== Rattus norvegicus Radial spoke head component 4A (Rsph4a) ==

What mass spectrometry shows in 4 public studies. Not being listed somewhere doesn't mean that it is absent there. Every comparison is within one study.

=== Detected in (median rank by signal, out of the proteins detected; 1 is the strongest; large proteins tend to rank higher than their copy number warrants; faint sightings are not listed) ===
  ependymal cells — #390 of 1100 (1 study)
  bronchoalveolar lavage fluid — #640 of 1100 (1 study)
  neurointermediate lobe of pituitary — #4800 of 7300 (2 studies, 4700 to 4900)